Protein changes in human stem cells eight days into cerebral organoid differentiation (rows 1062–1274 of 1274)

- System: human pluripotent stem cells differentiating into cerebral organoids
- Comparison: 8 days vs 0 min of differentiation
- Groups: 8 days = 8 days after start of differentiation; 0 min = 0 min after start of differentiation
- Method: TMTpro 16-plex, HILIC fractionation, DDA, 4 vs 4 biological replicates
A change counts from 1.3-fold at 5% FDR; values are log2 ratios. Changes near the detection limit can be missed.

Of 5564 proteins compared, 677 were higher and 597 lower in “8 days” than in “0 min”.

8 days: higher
symbol	protein_name	log2_ratio	replicates_agreeing
RABEP1	Rab GTPase-binding effector protein 1	+0.5	4/4
PPIP5K2	Inositol hexakisphosphate and diphosphoinositol-pentakisphosphate kinase 2	+0.5	4/4
ACADM	Medium-chain specific acyl-CoA dehydrogenase, mitochondrial	+0.5	4/4
MAP4K5	Mitogen-activated protein kinase kinase kinase kinase 5	+0.5	3/3
FNTB	Protein farnesyltransferase subunit beta	+0.5	4/4
CTDSPL2	CTD small phosphatase-like protein 2	+0.5	4/4
PTPRS	Receptor-type tyrosine-protein phosphatase S	+0.5	4/4
FN3KRP	Ketosamine-3-kinase	+0.5	4/4
NCOR1	Nuclear receptor corepressor 1	+0.5	3/3
DCAF16	DDB1- and CUL4-associated factor 16	+0.5	3/3
FAHD1	Oxaloacetate tautomerase FAHD1, mitochondrial	+0.5	4/4
DCTPP1	dCTP pyrophosphatase 1	+0.5	4/4
ZEB2	Zinc finger E-box-binding homeobox 2	+0.5	3/3
GRHPR	Glyoxylate reductase/hydroxypyruvate reductase	+0.5	4/4
GPHN	Gephyrin	+0.5	4/4
PCTP	Phosphatidylcholine transfer protein	+0.5	4/4
AGPAT4	1-acyl-sn-glycerol-3-phosphate acyltransferase delta	+0.5	2/2
DTNA	Dystrobrevin alpha	+0.5	4/4
DOCK7	Dedicator of cytokinesis protein 7	+0.5	4/4
QDPR	Dihydropteridine reductase	+0.5	4/4
MED6	Mediator of RNA polymerase II transcription subunit 6	+0.5	4/4
TENM4	Teneurin-4	+0.5	4/4
ARHGAP17	Rho GTPase-activating protein 17	+0.5	4/4
ARID4A	AT-rich interactive domain-containing protein 4A	+0.5	4/4
RABL6	Rab-like protein 6	+0.5	4/4
DCTN5	Dynactin subunit 5	+0.5	4/4
PHF10	PHD finger protein 10	+0.5	3/3
ALDH3A2	Aldehyde dehydrogenase family 3 member A2	+0.5	4/4
ARHGAP35	Rho GTPase-activating protein 35	+0.5	4/4
TOP2B	DNA topoisomerase 2-beta	+0.4	4/4
DGUOK	Deoxyguanosine kinase, mitochondrial	+0.4	4/4
PGLS	6-phosphogluconolactonase	+0.4	4/4
TMEM14C	Transmembrane protein 14C	+0.4	4/4
IFT25	Intraflagellar transport protein 25 homolog	+0.4	4/4
CASP6	Caspase-6	+0.4	4/4
AHI1	Jouberin	+0.4	3/3
MBIP	MAP3K12-binding inhibitory protein 1	+0.4	4/4
OLA1	Obg-like ATPase 1	+0.4	4/4
ESD	S-formylglutathione hydrolase	+0.4	4/4
RABGEF1	Rab5 GDP/GTP exchange factor	+0.4	3/3
BRF1	Transcription factor IIIB 90 kDa subunit	+0.4	4/4
TUSC3	Dolichyl-diphosphooligosaccharide--protein glycosyltransferase subunit TUSC3	+0.4	4/4
RAD23B	UV excision repair protein RAD23 homolog B	+0.4	4/4
SEC22B	Vesicle-trafficking protein SEC22b	+0.4	4/4
RCN2	Reticulocalbin-2	+0.4	4/4
CHN1	N-chimaerin	+0.4	4/4
HEBP2	Heme-binding protein 2	+0.4	4/4
LATS1	Serine/threonine-protein kinase LATS1	+0.4	3/3
SP3	Transcription factor Sp3	+0.4	4/4
SNRNP27	U4/U6.U5 small nuclear ribonucleoprotein 27 kDa protein	+0.4	4/4
HNRNPK	Heterogeneous nuclear ribonucleoprotein K	+0.4	4/4
DERPC	Decreased expression in renal and prostate cancer protein	+0.4	4/4
DOCK1	Dedicator of cytokinesis protein 1	+0.4	4/4
IFT52	Intraflagellar transport protein 52 homolog	+0.4	4/4
PUDP	Pseudouridine-5'-phosphatase	+0.4	4/4
DUSP3	Dual specificity protein phosphatase 3	+0.4	4/4
PIP4K2A	Phosphatidylinositol 5-phosphate 4-kinase type-2 alpha	+0.4	4/4
NUDT15	Nucleotide triphosphate diphosphatase NUDT15	+0.4	4/4
PKP4	Plakophilin-4	+0.4	3/3
MTX3	Metaxin-3	+0.4	4/4
HNRNPA0	Heterogeneous nuclear ribonucleoprotein A0	+0.4	4/4
PRKAR2A	cAMP-dependent protein kinase type II-alpha regulatory subunit	+0.4	4/4
AMPD2	AMP deaminase 2	+0.4	4/4
CTNNB1	Catenin beta-1	+0.4	4/4
PRPSAP2	Phosphoribosyl pyrophosphate synthase-associated protein 2	+0.4	4/4
SLMAP	Sarcolemmal membrane-associated protein	+0.4	3/3
DECR1	2,4-dienoyl-CoA reductase [(3E)-enoyl-CoA-producing], mitochondrial	+0.4	4/4
ZNF292	Zinc finger protein 292	+0.4	4/4
POLB	DNA polymerase beta	+0.4	4/4
ZFYVE16	Zinc finger FYVE domain-containing protein 16	+0.4	3/3
SSBP3	Single-stranded DNA-binding protein 3	+0.4	4/4
SRP14	Signal recognition particle 14 kDa protein	+0.4	4/4
DCTN2	Dynactin subunit 2	+0.4	4/4
CAPZA1	F-actin-capping protein subunit alpha-1	+0.4	4/4
EPC1	Enhancer of polycomb homolog 1	+0.4	3/3
CRBN	Protein cereblon	+0.4	3/3
GSK3A	Glycogen synthase kinase-3 alpha	+0.4	4/4
MEAK7	MTOR-associated protein MEAK7	+0.4	4/4
PON2	Serum paraoxonase/arylesterase 2	+0.4	4/4
RNF2	E3 ubiquitin-protein ligase RING2	+0.4	4/4
MED28	Mediator of RNA polymerase II transcription subunit 28	+0.4	4/4
PRKAG1	5'-AMP-activated protein kinase subunit gamma-1	+0.4	4/4
WIZ	Protein Wiz	+0.4	4/4
IGF2BP1	Insulin-like growth factor 2 mRNA-binding protein 1	+0.4	4/4
GGPS1	Geranylgeranyl pyrophosphate synthase	+0.4	4/4
ATF2	Cyclic AMP-dependent transcription factor ATF-2	+0.4	3/3
H2AZ2/H2AZ1	Histone H2A.V	+0.4	4/4
PITPNA	Phosphatidylinositol transfer protein alpha isoform	+0.4	4/4
MARK3	MAP/microtubule affinity-regulating kinase 3	+0.4	4/4
UNC119	Protein unc-119 homolog A	+0.4	4/4
GGA2	ADP-ribosylation factor-binding protein GGA2	+0.4	4/4
BTBD8	BTB/POZ domain-containing protein 8	+0.4	4/4
NXN	Nucleoredoxin	+0.4	4/4
AP2A2	AP-2 complex subunit alpha-2	+0.4	4/4
CPSF7	Cleavage and polyadenylation specificity factor subunit 7	+0.4	4/4
HMGCL	Hydroxymethylglutaryl-CoA lyase, mitochondrial	+0.4	4/4
CLASP1	CLIP-associating protein 1	+0.4	4/4
STAM	Signal transducing adapter molecule 1	+0.4	4/4
RSBN1L	Lysine-specific demethylase RSBN1L	+0.4	4/4
CIZ1	Cip1-interacting zinc finger protein	+0.4	3/3
HDHD2	Haloacid dehalogenase-like hydrolase domain-containing protein 2	+0.4	4/4
PDRG1	p53 and DNA damage-regulated protein 1	+0.4	3/3
PAFAH1B3	Platelet-activating factor acetylhydrolase IB subunit alpha1	+0.4	4/4
TMPO	Lamina-associated polypeptide 2, isoform alpha	+0.4	4/4
ZNF24	Zinc finger protein 24	+0.4	4/4
SRC	Proto-oncogene tyrosine-protein kinase Src	+0.4	4/4
SNTB2	Beta-2-syntrophin	+0.4	4/4
SRP9	Signal recognition particle 9 kDa protein	+0.4	4/4
USP4	Ubiquitin carboxyl-terminal hydrolase 4	+0.4	4/4
MAPK14	Mitogen-activated protein kinase 14	+0.4	4/4
CDV3	Protein CDV3 homolog	+0.4	4/4
TBC1D13	TBC1 domain family member 13	+0.4	4/4
NELFB	Negative elongation factor B	+0.4	4/4
SNF8	Vacuolar-sorting protein SNF8	+0.4	4/4
ERLIN2	Erlin-2	+0.4	4/4
VPS25	Vacuolar protein-sorting-associated protein 25	+0.4	4/4
TSPAN14	Tetraspanin-14	+0.4	3/3
TBCB	Tubulin-folding cofactor B	+0.4	4/4
OGFOD3	2-oxoglutarate and iron-dependent oxygenase domain-containing protein 3	+0.4	4/4
DBNL	Drebrin-like protein	+0.4	4/4
KTN1	Kinectin	+0.4	4/4
STX17	Syntaxin-17	+0.4	4/4
PIAS1	E3 SUMO-protein ligase PIAS1	+0.4	4/4
SEPTIN6	Septin-6	+0.4	4/4
SNX6	Sorting nexin-6	+0.4	4/4
CLIP2	CAP-Gly domain-containing linker protein 2	+0.4	4/4
ZNF462	Zinc finger protein 462	+0.4	4/4
GRK6/GRK5	G protein-coupled receptor kinase 6	+0.4	3/3
PGM1	Phosphoglucomutase-1	+0.4	4/4
TIPRL	TIP41-like protein	+0.4	4/4
PXDN	Peroxidasin homolog	+0.4	4/4
UBA2	SUMO-activating enzyme subunit 2	+0.4	4/4
KAT8	Histone acetyltransferase KAT8	+0.4	4/4
DIS3L2	DIS3-like exonuclease 2	+0.4	4/4
TSG101	Tumor susceptibility gene 101 protein	+0.4	4/4
DCTN4	Dynactin subunit 4	+0.4	4/4
ADPRS	ADP-ribosylhydrolase ARH3	+0.4	4/4
H2AX	Histone H2AX	+0.4	4/4
PPA2	Inorganic pyrophosphatase 2, mitochondrial	+0.4	4/4
RIC8A	Chaperone Ric-8A	+0.4	4/4
LAMA1	Laminin subunit alpha-1	+0.4	4/4
WIPI2	WD repeat domain phosphoinositide-interacting protein 2	+0.4	3/3
ENO2	Gamma-enolase	+0.4	4/4
CORO1C	Coronin-1C	+0.4	4/4
ARHGAP5	Rho GTPase-activating protein 5	+0.4	3/3
EIF4EBP2	Eukaryotic translation initiation factor 4E-binding protein 2	+0.4	4/4

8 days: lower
gene	description	log2_ratio	replicates_agreeing
BCCIP	BRCA2 and CDKN1A-interacting protein	-0.4	4/4
RPL19	Large ribosomal subunit protein eL19	-0.4	4/4
RPS5	Small ribosomal subunit protein uS7	-0.4	4/4
DCAF13	DDB1- and CUL4-associated factor 13	-0.4	4/4
SLC25A5	ADP/ATP translocase 2	-0.4	4/4
FAM98A	Protein FAM98A	-0.4	4/4
IMP3	U3 small nucleolar ribonucleoprotein protein IMP3	-0.4	4/4
TMEM87A	Transmembrane protein 87A	-0.4	4/4
WDR43	WD repeat-containing protein 43	-0.4	4/4
YBX3	Y-box-binding protein 3	-0.4	4/4
PFN1	Profilin-1	-0.4	4/4
IRF3	Interferon regulatory factor 3	-0.4	4/4
ZNF217	Zinc finger protein 217	-0.4	3/3
FASTKD5	FAST kinase domain-containing protein 5, mitochondrial	-0.4	4/4
CDKN2AIPNL	CDKN2AIP N-terminal-like protein	-0.4	4/4
RBM19	Probable RNA-binding protein 19	-0.4	3/3
ABHD12	Lysophosphatidylserine lipase ABHD12	-0.4	4/4
ETF1	Eukaryotic peptide chain release factor subunit 1	-0.4	4/4
ALDOA	Fructose-bisphosphate aldolase A	-0.4	4/4
RABAC1	Prenylated Rab acceptor protein 1	-0.4	4/4
GNL3	Guanine nucleotide-binding protein-like 3	-0.4	4/4
MRPL51	Large ribosomal subunit protein mL51	-0.4	4/4
UTP6	U3 small nucleolar RNA-associated protein 6 homolog	-0.4	4/4
TOMM40	Mitochondrial import receptor subunit TOM40 homolog	-0.4	4/4
PUS1	Pseudouridylate synthase 1 homolog	-0.4	4/4
RPS19BP1	Active regulator of SIRT1	-0.4	4/4
FSAF1	40S small subunit processome assembly factor 1	-0.4	3/3
SKA2	Spindle and kinetochore-associated protein 2	-0.4	4/4
TMT1A	Thiol S-methyltransferase TMT1A	-0.4	4/4
PRORP	Mitochondrial ribonuclease P catalytic subunit	-0.4	4/4
AIF1L	Allograft inflammatory factor 1-like	-0.4	4/4
BDH1	D-beta-hydroxybutyrate dehydrogenase, mitochondrial	-0.4	4/4
NYNRIN	Protein NYNRIN	-0.4	3/3
PNO1	RNA-binding protein PNO1	-0.4	4/4
TFB1M	Dimethyladenosine transferase 1, mitochondrial	-0.4	4/4
DHRS4/DHRS4L2	Dehydrogenase/reductase SDR family member 4	-0.4	4/4
NDUFAF7	Protein arginine methyltransferase NDUFAF7, mitochondrial	-0.4	4/4
TMEM165	Putative divalent cation/proton antiporter TMEM165	-0.4	4/4
APEH	Acylamino-acid-releasing enzyme	-0.4	4/4
CAPRIN1	Caprin-1	-0.4	4/4
SKP2	S-phase kinase-associated protein 2	-0.4	4/4
RPS11	Small ribosomal subunit protein uS17	-0.4	4/4
WDR4	tRNA (guanine-N(7)-)-methyltransferase non-catalytic subunit WDR4	-0.4	4/4
GART	Trifunctional purine biosynthetic protein adenosine-3	-0.4	4/4
FANCD2	Fanconi anemia group D2 protein	-0.4	4/4
RPL34	Large ribosomal subunit protein eL34	-0.4	4/4
UTP14A	U3 small nucleolar RNA-associated protein 14 homolog A	-0.4	4/4
SWAP70	Switch-associated protein 70	-0.4	4/4
RPS24	Small ribosomal subunit protein eS24	-0.4	4/4
MRPS18A	Large ribosomal subunit protein mL66	-0.4	4/4
PUS7	Pseudouridylate synthase 7 homolog	-0.4	4/4
KIF2C	Kinesin-like protein KIF2C	-0.4	4/4
FAM3C	Protein FAM3C	-0.4	4/4
OCIAD2	OCIA domain-containing protein 2	-0.4	4/4
TPMT	Thiopurine S-methyltransferase	-0.4	4/4
LARS1	Leucine--tRNA ligase, cytoplasmic	-0.4	4/4
NUDT9	ADP-ribose pyrophosphatase, mitochondrial	-0.4	4/4
DDX10	Probable ATP-dependent RNA helicase DDX10	-0.4	4/4
CYB5R2	NADH-cytochrome b5 reductase 2	-0.4	4/4
DAZAP1	DAZ-associated protein 1	-0.4	4/4
JUP	Junction plakoglobin	-0.4	4/4
ARMCX1	Armadillo repeat-containing X-linked protein 1	-0.4	4/4
ATP6V1C1	V-type proton ATPase subunit C 1	-0.4	4/4
GTF2E1	General transcription factor IIE subunit 1	-0.4	4/4
RPS2	Small ribosomal subunit protein uS5	-0.4	4/4
MEMO1	Protein MEMO1	-0.4	4/4
PSMG2	Proteasome assembly chaperone 2	-0.4	4/4